== Sus scrofa WIPF1 – WAS/WASL interacting protein family, member 1 ==

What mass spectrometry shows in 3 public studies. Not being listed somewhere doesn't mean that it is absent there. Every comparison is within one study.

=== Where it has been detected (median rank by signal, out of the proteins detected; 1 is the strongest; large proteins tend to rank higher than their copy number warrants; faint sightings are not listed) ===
  airway leukocytes	#1200 of 2400 (1 study)
  lung	#2000 of 4600 (1 study)
  left ventricle	#2700 of 5000 (1 study)
  right ventricle	#2800 of 5000 (1 study)
  right atrium	#2800 of 5200 (1 study)
  left atrium	#3000 of 5200 (1 study)